# Macaca mulatta RAP1A – small monomeric GTPase [F7GH95]

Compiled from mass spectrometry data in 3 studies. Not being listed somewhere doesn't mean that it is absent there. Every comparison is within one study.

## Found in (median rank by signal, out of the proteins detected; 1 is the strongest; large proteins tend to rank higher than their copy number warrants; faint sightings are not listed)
aortic arch — #180 of 4800 (1 study)
stomach — #330 of 6600 (1 study)
hippocampus — #440 of 5800 (1 study)
carotid artery — #580 of 4500 (1 study)
pancreas — #670 of 5300 (1 study)
cecum — #820 of 6500 (1 study)
heart — #590 of 3300 (1 study)
skin of back — #800 of 5300 (1 study)
primary visual cortex — #460 of 1200 (1 study)
lung — #1000 of 6200 (1 study)
femoral vein — #810 of 3300 (1 study)
femoral artery — #940 of 3500 (1 study)
fallopian tube — #1300 of 6400 (1 study)
ileocecum — #1300 of 5300 (1 study)
duodenum — #1500 of 5900 (1 study)
thyroid gland — #1400 of 5000 (1 study)
kidney — #1600 of 5900 (1 study)
seminal plasma — #840 of 1600 (1 study)
spleen — #1700 of 6400 (1 study)
adrenal gland — #2000 of 7100 (1 study)
uterus — #1700 of 4800 (1 study)
hypothalamus — #1900 of 6100 (1 study)
ovary — #1700 of 4400 (1 study)
skeletal muscle — #1200 of 2000 (1 study)
supramarginal gyrus — #2100 of 6200 (1 study)
liver — #2000 of 4900 (1 study)
superior temporal gyrus — #2300 of 6000 (1 study)
pituitary gland — #3000 of 7200 (1 study)
frontal pole — #2900 of 6000 (1 study)